Macaca fascicularis ARL15 – ADP ribosylation factor like GTPase 15

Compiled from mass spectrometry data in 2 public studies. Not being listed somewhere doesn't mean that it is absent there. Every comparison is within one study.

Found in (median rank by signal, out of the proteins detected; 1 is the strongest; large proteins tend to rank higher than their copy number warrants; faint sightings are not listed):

  cerebral cortex — no. 2800 of 5300 (1 study)
  spinal cord — no. 3000 of 5200 (1 study)

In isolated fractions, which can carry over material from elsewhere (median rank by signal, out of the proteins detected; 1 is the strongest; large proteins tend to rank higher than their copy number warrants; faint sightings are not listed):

  cerebral cortex, synaptosomes — no. 2100 of 7900 (1 study)